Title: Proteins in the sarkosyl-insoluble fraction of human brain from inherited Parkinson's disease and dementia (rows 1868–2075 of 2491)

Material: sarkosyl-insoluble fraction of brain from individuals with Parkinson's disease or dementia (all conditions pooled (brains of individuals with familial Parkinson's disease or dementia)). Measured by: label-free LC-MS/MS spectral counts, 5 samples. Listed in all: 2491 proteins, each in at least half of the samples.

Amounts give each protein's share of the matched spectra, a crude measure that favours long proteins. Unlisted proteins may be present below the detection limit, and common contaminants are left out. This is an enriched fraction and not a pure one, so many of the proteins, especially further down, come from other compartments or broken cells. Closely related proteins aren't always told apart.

• RNA 3'-terminal phosphate cyclase (RTCA) [88 ppm, found in 4 of 5, annotated in: nucleus and nucleoplasm]
• Acid ceramidase (ASAH1) [88 ppm, found in 4 of 5, annotated in: lysosome and secreted]
• Cytochrome c oxidase subunit 7A2-like, mitochondrial (COX7A2L) [88 ppm, found in 4 of 5, annotated in: mitochondrion]
• Hepatic and glial cell adhesion molecule (HEPACAM) [88 ppm, found in 4 of 5, annotated in: cytoplasm and cell membrane]
• Synaptogyrin-1 (SYNGR1) [88 ppm, found in 4 of 5, annotated in: cytoplasmic vesicle and secretory vesicle]
• Ubiquitin recognition factor in ER-associated degradation protein 1 (UFD1) [88 ppm, found in 4 of 5, annotated in: nucleus and cytoplasm]
• Katanin p80 WD40 repeat-containing subunit B1 (KATNB1) [88 ppm, found in 4 of 5, annotated in: cytoplasm and cytoskeleton]
• Arf-GAP with GTPase, ANK repeat and PH domain-containing protein 1 (AGAP1) [88 ppm, found in 4 of 5, annotated in: cytoplasm]
• Tropomodulin-1 (TMOD1) [88 ppm, found in 4 of 5, annotated in: cytoplasm and cytoskeleton]
• Large ribosomal subunit protein uL16 (RPL10) [88 ppm, found in 3 of 5, annotated in: cytoplasm]
• STAM-binding protein (STAMBP) [88 ppm, found in 3 of 5, annotated in: nucleus and membrane]
• Nucleosome assembly protein 1-like 5 (NAP1L5) [88 ppm, found in 3 of 5, annotated in: nucleus]
• Serine/threonine-protein phosphatase 2B catalytic subunit beta isoform (PPP3CB) [86 ppm, found in 3 of 5, annotated in: cytoplasm]
• Ribosomal protein S6 kinase alpha-3 (RPS6KA3) [86 ppm, found in 4 of 5, annotated in: nucleus and cytoplasm]
• Ribosomal protein eS27-like (RPS27L) [86 ppm, found in 4 of 5]
• Tyrosine-protein phosphatase non-receptor type 13 (PTPN13) [86 ppm, found in 3 of 5, annotated in: cytoplasm and cytoskeleton]
• Transforming acidic coiled-coil-containing protein 1 (TACC1) [86 ppm, found in 3 of 5, annotated in: cytoplasm and nucleus]
• Oxysterol-binding protein 1 (OSBP) [86 ppm, found in 3 of 5, annotated in: cytoplasm and cytosol]
• Regulatory-associated protein of mTOR (RPTOR) [86 ppm, found in 3 of 5, annotated in: lysosome and cytoplasm]
• Elongation factor 1-beta (EEF1B2) [85 ppm, found in 4 of 5]
• WW domain-binding protein 2 (WBP2) [85 ppm, found in 4 of 5, annotated in: cytoplasm and nucleus]
• Glutamate decarboxylase 2 (GAD2) [85 ppm, found in 4 of 5, annotated in: cytoplasm and cytosol]
• Protein phosphatase Slingshot homolog 3 (SSH3) [85 ppm, found in 4 of 5, annotated in: cytoplasm and cytoskeleton]
• Mitochondrial transcription rescue factor 1 (MTRES1) [85 ppm, found in 4 of 5, annotated in: mitochondrion]
• Inward rectifier potassium channel 4 (KCNJ4) [85 ppm, found in 4 of 5, annotated in: cell membrane and postsynaptic cell membrane]
• Small ribosomal subunit protein eS24 (RPS24) [85 ppm, found in 4 of 5, annotated in: cytoplasm and nucleus]
• Mitochondrial Rho GTPase 1 (RHOT1) [85 ppm, found in 4 of 5, annotated in: mitochondrion]
• Filamin-C (FLNC) [85 ppm, found in 4 of 5, annotated in: cytoplasm and membrane]
• Spermidine synthase (SRM) [85 ppm, found in 4 of 5]
• Secretory carrier-associated membrane protein 1 (SCAMP1) [85 ppm, found in 3 of 5, annotated in: Golgi and recycling endosome membrane]
• Complement component 1 Q subcomponent-binding protein, mitochondrial (C1QBP) [85 ppm, found in 3 of 5, annotated in: mitochondrion and nucleus]
• Calcium/calmodulin-dependent protein kinase type 1 (CAMK1) [85 ppm, found in 3 of 5, annotated in: cytoplasm and nucleus]
• Beta-chimaerin (CHN2) [85 ppm, found in 3 of 5, annotated in: membrane]
• Phosphatidylinositol 4-phosphate 5-kinase type-1 alpha (PIP5K1A) [85 ppm, found in 3 of 5, annotated in: cell membrane and cytoplasm]
• Dolichyl-diphosphooligosaccharide--protein glycosyltransferase subunit 1 (RPN1) [85 ppm, found in 3 of 5, annotated in: endoplasmic reticulum and melanosome]
• DNA repair protein RAD50 (RAD50) [85 ppm, found in 3 of 5, annotated in: nucleus and chromosome]
• Adenomatous polyposis coli protein (APC) [85 ppm, found in 3 of 5, annotated in: cell junction and adherens junction]
• Receptor-type tyrosine-protein phosphatase T (PTPRT) [85 ppm, found in 3 of 5, annotated in: membrane]
• RNA-binding protein FXR2 (FXR2) [82 ppm, found in 3 of 5, annotated in: cytoplasm and cytoplasmic ribonucleoprotein granule]
• Serine/arginine-rich splicing factor 2 (SRSF2) [82 ppm, found in 3 of 5, annotated in: nucleus and nucleoplasm]
• Alpha-globin transcription factor CP2 (TFCP2) [82 ppm, found in 3 of 5, annotated in: nucleus]
• Double C2-like domain-containing protein alpha (DOC2A) [82 ppm, found in 3 of 5, annotated in: lysosome and cytoplasmic vesicle]
• Large ribosomal subunit protein uL1 (RPL10A) [82 ppm, found in 3 of 5, annotated in: cytoplasm]
• Ribosome-recycling factor, mitochondrial (MRRF) [77 ppm, found in 3 of 5, annotated in: mitochondrion]
• SWI/SNF-related matrix-associated actin-dependent regulator of chromatin subfamily A member 2 (SMARCA2) [77 ppm, found in 3 of 5, annotated in: nucleus]
• Asparaginyl-tRNA synthetase (NARS2) [76 ppm, found in 3 of 5, annotated in: mitochondrion]
• Serine hydroxymethyltransferase, mitochondrial (SHMT2) [76 ppm, found in 3 of 5, annotated in: mitochondrion and cytoplasm]
• Putative cytochrome b-c1 complex subunit Rieske-like protein 1 (UQCRFS1P1) [76 ppm, found in 3 of 5, annotated in: membrane]
• Large ribosomal subunit protein uL29m (MRPL47) [76 ppm, found in 3 of 5, annotated in: mitochondrion]
• Small ribosomal subunit protein mS27 (MRPS27) [76 ppm, found in 3 of 5, annotated in: cytoplasm and mitochondrion]
• Required for meiotic nuclear division protein 1 homolog (RMND1) [76 ppm, found in 3 of 5, annotated in: mitochondrion]
• Large ribosomal subunit protein eL42 (RPL36A) [76 ppm, found in 3 of 5, annotated in: cytoplasm]
• Phosphatidylinositol transfer protein beta isoform (PITPNB) [75 ppm, found in 3 of 5, annotated in: Golgi and endoplasmic reticulum]
• Exportin-7 (XPO7) [75 ppm, found in 3 of 5, annotated in: cytoplasm and nucleus]
• Transmembrane protein 106B (TMEM106B) [75 ppm, found in 3 of 5, annotated in: late endosome membrane and lysosome]
• 6-phosphofructo-2-kinase/fructose-2,6-bisphosphatase 2 (PFKFB2) [75 ppm, found in 4 of 5]
• Catenin alpha-1 (CTNNA1) [75 ppm, found in 4 of 5, annotated in: cytoplasm and cytoskeleton]
• ARF GTPase-activating protein GIT2 (GIT2) [75 ppm, found in 4 of 5]
• Eukaryotic translation initiation factor 3 subunit J (EIF3J) [75 ppm, found in 4 of 5, annotated in: cytoplasm]
• LIM and senescent cell antigen-like-containing domain protein 1 (LIMS1) [75 ppm, found in 4 of 5, annotated in: cell junction and focal adhesion]
• Hepatoma-derived growth factor-related protein 3 (HDGFL3) [75 ppm, annotated in: nucleus]
• Xaa-Pro aminopeptidase 1 (XPNPEP1) [75 ppm, annotated in: cytoplasm and cytosol]
• Replication termination factor 2 (RTF2) [75 ppm, found in 4 of 5, annotated in: chromosome]
• SH3-containing GRB2-like protein 3-interacting protein 1 (SGIP1) [75 ppm, annotated in: membrane and clathrin-coated pit]
• TRAF2 and NCK-interacting protein kinase (TNIK) [75 ppm, found in 4 of 5, annotated in: nucleus and cytoplasm]
• Myotubularin-related protein 10 (MTMR10) [75 ppm, found in 4 of 5]
• Serine/threonine-protein kinase PAK 2 (PAK2) [75 ppm, found in 4 of 5, annotated in: cytoplasm and nucleus]
• La-related protein 6 (LARP6) [75 ppm, annotated in: cytoplasm and nucleus]
• D-aminoacyl-tRNA deacylase 1 (DTD1) [75 ppm, annotated in: nucleus and cytoplasm]
• Nidogen-2 (NID2) [75 ppm, found in 4 of 5, annotated in: secreted and extracellular space]
• Serine protease HTRA1 (HTRA1) [75 ppm, annotated in: cell membrane and secreted]
• ELMO domain-containing protein 1 (ELMOD1) [75 ppm]
• Long-chain-fatty-acid--CoA ligase 1 (ACSL1) [75 ppm, annotated in: mitochondrion and peroxisome]
• MOB kinase activator 3B (MOB3B) [75 ppm]
• RAC-gamma serine/threonine-protein kinase (AKT3) [75 ppm, annotated in: nucleus and cytoplasm]
• Nucleosome assembly protein 1-like 1 (NAP1L1) [75 ppm, annotated in: nucleus and melanosome]
• TGF-beta-activated kinase 1 and MAP3K7-binding protein 1 (TAB1) [75 ppm, annotated in: cytoplasm and cytosol]
• Histone H3.3 (H3-3A) [75 ppm, found in 4 of 5, annotated in: nucleus and chromosome]
• Tubulointerstitial nephritis antigen-like (TINAGL1) [75 ppm, annotated in: secreted]
• Density-regulated protein (DENR) [75 ppm, annotated in: cytoplasm]
• Interferon-inducible double-stranded RNA-dependent protein kinase activator A (PRKRA) [75 ppm, annotated in: cytoplasm and perinuclear region]
• Choline transporter-like protein 2 (SLC44A2) [75 ppm, found in 4 of 5, annotated in: cell membrane and mitochondrion]
• FAD-dependent oxidoreductase domain-containing protein 1 (FOXRED1) [75 ppm, found in 4 of 5, annotated in: mitochondrion]
• Neural cell adhesion molecule L1-like protein (CHL1) [75 ppm, annotated in: cell membrane and secreted]
• Glycine cleavage system H protein, mitochondrial (GCSH) [75 ppm, found in 4 of 5, annotated in: mitochondrion]
• Dual specificity mitogen-activated protein kinase kinase 7 (MAP2K7) [75 ppm, annotated in: nucleus and cytoplasm]
• Homer protein homolog 2 (HOMER2) [75 ppm, found in 4 of 5, annotated in: cytoplasm and cell membrane]
• Large ribosomal subunit protein uL5 (RPL11) [75 ppm, annotated in: nucleus and nucleolus]
• Peroxisomal acyl-coenzyme A oxidase 3 (ACOX3) [75 ppm, annotated in: peroxisome]
• SPRY domain-containing protein 4 (SPRYD4) [75 ppm]
• ATP-dependent (S)-NAD(P)H-hydrate dehydratase (NAXD) [75 ppm, annotated in: mitochondrion]
• Metabotropic glutamate receptor 1 (GRM1) [75 ppm, annotated in: cell membrane and postsynaptic cell membrane]
• Small ribosomal subunit protein uS7m (MRPS7) [75 ppm, annotated in: mitochondrion]
• Transcriptional repressor protein YY1 (YY1) [75 ppm, found in 4 of 5, annotated in: nucleus]
• Proteasome subunit beta type-2 (PSMB2) [75 ppm, annotated in: cytoplasm and nucleus]
• Nischarin (NISCH) [75 ppm, annotated in: cell membrane and cytoplasm]
• Calcium-regulated heat-stable protein 1 (CARHSP1) [75 ppm, found in 4 of 5, annotated in: cytoplasm and p-body]
• Protein S100-A11 (S100A11) [74 ppm, found in 3 of 5, annotated in: cytoplasm and nucleus]
• Leucine-rich repeat-containing protein 57 (LRRC57) [74 ppm, found in 3 of 5, annotated in: membrane]
• LIM domain kinase 1 (LIMK1) [74 ppm, found in 3 of 5, annotated in: cytoplasm and nucleus]
• 28 kDa heat- and acid-stable phosphoprotein (PDAP1) [74 ppm, found in 3 of 5]
• Proto-oncogene tyrosine-protein kinase Src (SRC) [74 ppm, found in 3 of 5, annotated in: cell membrane and mitochondrion]
• Unconventional myosin-Ib (MYO1B) [74 ppm, found in 3 of 5]
• OCIA domain-containing protein 1 (OCIAD1) [74 ppm, found in 3 of 5, annotated in: endosome]
• Large ribosomal subunit protein bL12m (MRPL12) [73 ppm, found in 3 of 5, annotated in: mitochondrion]
• Tubulin-specific chaperone A (TBCA) [73 ppm, found in 3 of 5, annotated in: cytoplasm and cytoskeleton]
• Serine/threonine-protein kinase TAO3 (TAOK3) [73 ppm, found in 3 of 5, annotated in: cytoplasm and cell membrane]
• EGF-like repeat and discoidin I-like domain-containing protein 3 (EDIL3) [73 ppm, found in 3 of 5, annotated in: secreted]
• NADH dehydrogenase [ubiquinone] iron-sulfur protein 5 (NDUFS5) [73 ppm, found in 3 of 5, annotated in: mitochondrion]
• Calpastatin (CAST) [73 ppm, found in 3 of 5]
• Peptidyl-prolyl cis-trans isomerase G (PPIG) [73 ppm, found in 3 of 5, annotated in: nucleus]
• Adipogenesis regulatory factor (ADIRF) [73 ppm, found in 3 of 5, annotated in: nucleus]
• TBC1 domain family member 1 (TBC1D1) [73 ppm, found in 3 of 5, annotated in: nucleus]
• Scaffold protein ILK (ILK) [73 ppm, found in 3 of 5, annotated in: cell junction and focal adhesion]
• Heat shock 70 kDa protein 12B (HSPA12B) [73 ppm, found in 3 of 5]
• Translocation protein SEC62 (SEC62) [73 ppm, found in 3 of 5, annotated in: endoplasmic reticulum]
• D-beta-hydroxybutyrate dehydrogenase, mitochondrial (BDH1) [73 ppm, found in 3 of 5, annotated in: mitochondrion]
• Cullin-2 (CUL2) [72 ppm, found in 3 of 5, annotated in: nucleus]
• Glutaryl-CoA dehydrogenase, mitochondrial (GCDH) [72 ppm, found in 3 of 5, annotated in: mitochondrion]
• Protein turtle homolog B (IGSF9B) [72 ppm, found in 3 of 5, annotated in: postsynaptic cell membrane and postsynaptic density]
• Transgelin-2 (TAGLN2) [72 ppm, found in 3 of 5]
• Rab5 GDP/GTP exchange factor (RABGEF1) [72 ppm, found in 3 of 5, annotated in: cytoplasm and early endosome]
• Spermatogenesis-associated protein 2 (SPATA2) [72 ppm, found in 3 of 5, annotated in: cytoplasm and nucleus]
• Triokinase/FMN cyclase (TKFC) [72 ppm, found in 3 of 5]
• Tumor protein D54 (TPD52L2) [71 ppm]
• Probable ATP-dependent RNA helicase DDX6 (DDX6) [71 ppm, found in 4 of 5, annotated in: cytoplasm and p-body]
• Coiled-coil domain-containing protein 92 (CCDC92) [71 ppm, found in 4 of 5, annotated in: cytoplasm and cytoskeleton]
• La-related protein 1 (LARP1) [71 ppm, found in 4 of 5, annotated in: cytoplasm and cytoplasmic granule]
• BAG family molecular chaperone regulator 5 (BAG5) [71 ppm]
• Pleckstrin homology domain-containing family A member 6 (PLEKHA6) [71 ppm]
• ADP-ribosylation factor GTPase-activating protein 3 (ARFGAP3) [71 ppm, found in 4 of 5, annotated in: cytoplasm and Golgi]
• Fatty acid CoA ligase Acsl3 (ACSL3) [71 ppm, annotated in: mitochondrion and peroxisome]
• Apolipoprotein L2 (APOL2) [71 ppm, annotated in: cytoplasm]
• EARP and GARP complex-interacting protein 1 (EIPR1) [71 ppm, annotated in: Golgi]
• Serine/threonine-protein kinase MARK1 (MARK1) [71 ppm, found in 4 of 5, annotated in: cell membrane and cytoplasm]
• Cdc42 effector protein 4 (CDC42EP4) [71 ppm, found in 4 of 5, annotated in: endomembrane system and cytoplasm]
• AP-1 complex subunit mu-1 (AP1M1) [71 ppm, found in 4 of 5, annotated in: Golgi and cytoplasmic vesicle]
• Receptor-type tyrosine-protein phosphatase-like N (PTPRN) [71 ppm, found in 4 of 5, annotated in: membrane and cytoplasmic vesicle]
• L-xylulose reductase (DCXR) [71 ppm, found in 4 of 5, annotated in: membrane]
• Prefoldin subunit 3 (VBP1) [71 ppm, found in 4 of 5, annotated in: cytoplasm and nucleus]
• Trafficking protein particle complex subunit 2-like protein (TRAPPC2L) [71 ppm, found in 4 of 5, annotated in: cytoplasm and perinuclear region]
• Probable E3 ubiquitin-protein ligase HECTD4 (HECTD4) [71 ppm, found in 4 of 5, annotated in: membrane]
• DNA-directed RNA polymerase, mitochondrial (POLRMT) [71 ppm, found in 4 of 5, annotated in: mitochondrion]
• Cytochrome c oxidase subunit 7A2, mitochondrial (COX7A2) [71 ppm, found in 4 of 5, annotated in: mitochondrion]
• Bisphosphoglycerate mutase (BPGM) [71 ppm, found in 4 of 5]
• Hydroxymethylglutaryl-CoA lyase, mitochondrial (HMGCL) [71 ppm, found in 4 of 5, annotated in: mitochondrion and peroxisome]
• Small ribosomal subunit protein eS21 (RPS21) [71 ppm, found in 4 of 5, annotated in: cytoplasm and cytosol]
• Importin-9 (IPO9) [71 ppm, found in 4 of 5, annotated in: cytoplasm and nucleus]
• Small ribosomal subunit protein uS10 (RPS20) [71 ppm, found in 4 of 5, annotated in: cytoplasm]
• Glia-derived nexin (SERPINE2) [71 ppm, annotated in: secreted and extracellular space]
• MAP7 domain-containing protein 1 (MAP7D1) [71 ppm, annotated in: cytoplasm and cytoskeleton]
• E3 ubiquitin-protein ligase HECW2 (HECW2) [71 ppm, found in 4 of 5, annotated in: cytoplasm and cytoskeleton]
• Axin interactor, dorsalization-associated protein (AIDA) [71 ppm, found in 4 of 5]
• Tax1-binding protein 3 (TAX1BP3) [71 ppm, found in 4 of 5, annotated in: cytoplasm and nucleus]
• Calpain small subunit 1 (CAPNS1) [71 ppm, annotated in: cytoplasm and cell membrane]
• GTP-binding protein 1 (GTPBP1) [71 ppm, found in 4 of 5, annotated in: cytoplasm]
• Serine/arginine-rich splicing factor 4 (SRSF4) [71 ppm, annotated in: nucleus]
• Constitutive coactivator of PPAR-gamma-like protein 1 (FAM120A) [71 ppm, annotated in: cytoplasm and cell membrane]
• Transmembrane emp24 domain-containing protein 2 (TMED2) [70 ppm, found in 4 of 5, annotated in: cytoplasmic vesicle membrane and cytoplasmic vesicle]
• Ubiquitin carboxyl-terminal hydrolase isozyme L5 (UCHL5) [70 ppm, found in 4 of 5, annotated in: cytoplasm and nucleus]
• Disco-interacting protein 2 homolog B (DIP2B) [70 ppm, found in 4 of 5, annotated in: cell projection and dendrite]
• Inositol polyphosphate-4-phosphatase type I A (INPP4A) [70 ppm, found in 4 of 5, annotated in: early endosome membrane and recycling endosome membrane]
• Rho GDP-dissociation inhibitor 2 (ARHGDIB) [70 ppm, found in 4 of 5, annotated in: cytoplasm and cytosol]
• GRB2-associated-binding protein 2 (GAB2) [70 ppm, found in 4 of 5, annotated in: cytoplasm and cell membrane]
• Signal recognition particle 14 kDa protein (SRP14) [70 ppm, found in 4 of 5, annotated in: cytoplasm]
• Telomeric repeat-binding factor 2-interacting protein 1 (TERF2IP) [70 ppm, found in 4 of 5, annotated in: nucleus and cytoplasm]
• Dickkopf-related protein 3 (DKK3) [70 ppm, found in 4 of 5, annotated in: secreted]
• FAS-associated factor 2 (FAF2) [70 ppm, found in 4 of 5, annotated in: cytoplasm and lipid droplet]
• Splicing factor 3A subunit 1 (SF3A1) [70 ppm, found in 4 of 5, annotated in: nucleus]
• Uracil-DNA glycosylase (UNG) [70 ppm, found in 4 of 5, annotated in: mitochondrion and nucleus]
• Growth hormone-inducible transmembrane protein (GHITM) [70 ppm, found in 4 of 5, annotated in: mitochondrion]
• MYND-type zinc finger-containing chromatin reader ZMYND8 (ZMYND8) [70 ppm, found in 4 of 5, annotated in: nucleus and chromosome]
• NF-kappa-B inhibitor-interacting Ras-like protein 2 (NKIRAS2) [70 ppm, found in 4 of 5, annotated in: cytoplasm]
• Junctophilin-3 (JPH3) [70 ppm, found in 4 of 5, annotated in: cell membrane and endoplasmic reticulum]
• Charged multivesicular body protein 5 (CHMP5) [70 ppm, found in 4 of 5, annotated in: cytoplasm and cytosol]
• Ral GTPase-activating protein subunit beta (RALGAPB) [70 ppm, found in 4 of 5]
• Protein NDRG4 (NDRG4) [70 ppm, found in 4 of 5, annotated in: cytoplasm and cytosol]
• E3 ubiquitin-protein ligase Itchy homolog (ITCH) [70 ppm, found in 4 of 5, annotated in: cell membrane and cytoplasm]
• Valine--tRNA ligase, mitochondrial (VARS2) [70 ppm, found in 4 of 5, annotated in: mitochondrion]
• Mitochondrial ribosome-associated GTPase 2 (MTG2) [70 ppm, found in 4 of 5, annotated in: mitochondrion]
• Serine/threonine-protein kinase BRSK1 (BRSK1) [70 ppm, found in 3 of 5, annotated in: cytoplasm and nucleus]
• Calponin-1 (CNN1) [70 ppm, found in 3 of 5]
• Ankyrin repeat domain-containing protein 27 (ANKRD27) [70 ppm, found in 3 of 5, annotated in: early endosome and late endosome]
• Complement C4-B (C4B) [70 ppm, found in 3 of 5, annotated in: secreted and synapse]
• Ubiquinone biosynthesis protein COQ9, mitochondrial (COQ9) [69 ppm, found in 4 of 5, annotated in: mitochondrion]
• Importin-5 (IPO5) [69 ppm, annotated in: cytoplasm and nucleus]
• Glycylpeptide N-tetradecanoyltransferase 1 (NMT1) [69 ppm, annotated in: cytoplasm and cytosol]
• Fragile X messenger ribonucleoprotein 1 (FMR1) [69 ppm, annotated in: cytoplasm and cytoplasmic ribonucleoprotein granule]
• Large ribosomal subunit protein uL14 (RPL23) [69 ppm, annotated in: cytoplasm]
• Nebulette (NEBL) [69 ppm, annotated in: cytoplasm]
• Guanine nucleotide-binding protein G(i) subunit alpha-3 (GNAI3) [69 ppm, annotated in: cytoplasm and cell membrane]
• Serine/arginine-rich splicing factor 7 (SRSF7) [69 ppm, found in 4 of 5, annotated in: nucleus and cytoplasm]
• Abl interactor 1 (ABI1) [69 ppm, found in 4 of 5, annotated in: cytoplasm and nucleus]
• Receptor expression-enhancing protein 2 (REEP2) [69 ppm, found in 4 of 5, annotated in: membrane]
• Neurosecretory protein VGF (VGF) [69 ppm, found in 4 of 5, annotated in: secreted and cytoplasmic vesicle]
• Rab-like protein 6 (RABL6) [69 ppm, annotated in: cytoplasm and nucleus]
• Maleylacetoacetate isomerase (GSTZ1) [69 ppm, annotated in: cytoplasm]
• D-dopachrome decarboxylase (DDT) [69 ppm, annotated in: cytoplasm]
• Immunoglobulin heavy constant gamma 3 (IGHG3) [69 ppm, annotated in: secreted and cell membrane]
• Pre-mRNA-splicing factor ATP-dependent RNA helicase PRP16 (DHX38) [69 ppm, found in 4 of 5, annotated in: nucleus]
• MICOS complex subunit MIC25 (CHCHD6) [69 ppm, annotated in: mitochondrion]
• Thioredoxin reductase 1, cytoplasmic (TXNRD1) [69 ppm, found in 4 of 5, annotated in: cytoplasm and nucleus]
• Lipoma-preferred partner (LPP) [69 ppm, found in 4 of 5, annotated in: nucleus and cytoplasm]
• Heme oxygenase 2 (HMOX2) [69 ppm, found in 4 of 5, annotated in: microsome membrane and endoplasmic reticulum]
• Zinc finger CCCH domain-containing protein 11A (ZC3H11A) [69 ppm, annotated in: nucleus]
• Aldo-keto reductase family 1 member C1 (AKR1C1) [69 ppm, found in 4 of 5, annotated in: cytoplasm and cytosol]
• Disintegrin and metalloproteinase domain-containing protein 23 (ADAM23) [69 ppm, annotated in: cell membrane and secreted]
• Ecotropic viral integration site 5 protein homolog (EVI5) [69 ppm, found in 4 of 5, annotated in: nucleus and cytoplasm]